Bacteroides thetaiotaomicron BT_1583 Thioredoxin domain-containing protein

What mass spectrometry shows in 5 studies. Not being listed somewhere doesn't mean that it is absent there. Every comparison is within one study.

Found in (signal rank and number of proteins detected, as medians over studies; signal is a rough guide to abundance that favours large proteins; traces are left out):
- cultured cells	no. 500 of 2000 (3 studies, 480 to 1000)
- cultured cells (Bacteroides thetaiotaomicron with Agathobacter rectalis)	no. 510 of 2000 (1 study)

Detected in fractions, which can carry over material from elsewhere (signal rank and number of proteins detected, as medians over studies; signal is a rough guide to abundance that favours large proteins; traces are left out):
- cultured cells, membranes	no. 360 of 3200 (1 study)

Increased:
- egg-white protein vs glucose as sole carbon source [Bacteroides thetaiotaomicron VPI-5482 cultures in minimal medium]: quantified only in Egg white (n=3)
- mucin vs glucose as sole carbon source [Bacteroides thetaiotaomicron VPI-5482 cultures in minimal medium]: quantified only in Mucin (n=3)
- soy protein vs glucose as sole carbon source [Bacteroides thetaiotaomicron VPI-5482 cultures in minimal medium]: quantified only in Soy protein (n=3)
- ppGpp0 in rokA deletion vs rokA deletion alone [whole cells of Bacteroides thetaiotaomicron VPI-5482]: 1.8x (n=5)